BMP4 (Bone morphogenetic protein 4) in Homo sapiens

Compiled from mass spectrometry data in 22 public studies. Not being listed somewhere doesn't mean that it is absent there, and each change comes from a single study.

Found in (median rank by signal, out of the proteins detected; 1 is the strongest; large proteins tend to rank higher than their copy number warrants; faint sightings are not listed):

colorectal cancer organoids [no. 2900 of 6400 (1 study)]
jejunal enteroids [no. 4500 of 6700 (1 study)]
prostate cancer organoids [no. 4900 of 7100 (1 study)]
LS1034 cells [no. 5400 of 7900 (1 study)]
HT-29 cells [no. 6400 of 9400 (2 studies, 6000 to 6700)]

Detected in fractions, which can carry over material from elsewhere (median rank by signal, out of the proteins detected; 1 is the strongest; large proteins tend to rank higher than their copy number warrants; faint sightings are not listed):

colorectal cancer organoids, culture medium [no. 330 of 3700 (1 study)]
AsPC-1 cells, culture medium [no. 360 of 1300 (1 study)]
COLO 205 cells, extracellular vesicles [no. 530 of 2100 (1 study)]
LoVo cells, culture medium [no. 540 of 2100 (1 study)]
LS1034 cells, culture medium [no. 920 of 5700 (1 study)]
LoVo cells, extracellular vesicles [no. 550 of 2000 (1 study)]
SW480 cells, culture medium [no. 1300 of 5100 (1 study)]

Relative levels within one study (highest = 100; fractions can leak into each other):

BT-549 cells 100, MDA-MB-453 cells 79, MDA-MB-231 cells 57, SUM185PE cells 54, down to MDA-MB-468 cells 37
fractions of MDA-MB-231 cells: small extracellular vesicles 100, blebbisomes 26, motile vesicles 10

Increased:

FBL knockdown vs scrambled control, 96 h — cultured human cells — 1.8-fold (n=3)
25 µM mitragynine (24 h) vs DMSO vehicle — human HT-29 colorectal adenocarcinoma cells — 1.5-fold (n=5)
10 µM DUBTAC A1 (48 h) vs DMSO — human Huh7 cells — 2.3-fold (n=3)
palbociclib (7 days) vs DMSO, in serum-containing medium — human MDA-MB-231 breast cancer cells — 1.5-fold (n=2)
500 nM brequinar (7 days) vs DMSO — human PaTu-8902 pancreatic cancer cells — 2.2-fold (n=3)
5 uM brequinar (7 days) vs DMSO — human PaTu-8902 pancreatic cancer cells — 2.4-fold (n=3)
chloroquine vs untreated — small extracellular vesicles from human triple-negative breast cancer cells — 1.6-fold (n=3)
chloroquine vs untreated, both in MAP1LC3B knockout — small extracellular vesicles from human triple-negative breast cancer cells — 2.2-fold (n=2)

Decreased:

3D bioreactor vs 2D plate culture, exomeres — conditioned medium of human DiFi colorectal cancer cells — quantified only in Exomere 2D (n=3)
MG132 vs DMSO in cysteine-free medium — human HEK293T cells — 1.8-fold (n=4)
PHD2 and GSTP1 double knockout vs control — human HT29 colorectal cancer cells — quantified only in Control (n=3)
palbociclib (7 days) vs DMSO — serum-free culture medium of human MDA-MB-231 breast cancer cells — 1.3-fold (n=3)

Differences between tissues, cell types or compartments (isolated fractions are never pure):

CAF secretome vs colorectal cancer cell secretome — Homo sapiens culture medium — 1.5-fold lower (n=9)
supermeres vs extracellular vesicle pellet, 2D culture — conditioned medium of human DiFi colorectal cancer cells — 5.2-fold lower (n=3)
neurites vs somata, wild-type ZNF804A — Homo sapiens iPSC-derived cortical neurons — 2.9-fold higher (n=5)
MoVes vs small EVs — extracellular vesicles from human MDA-MB-231 breast cancer cells — 9.9-fold lower (n=3)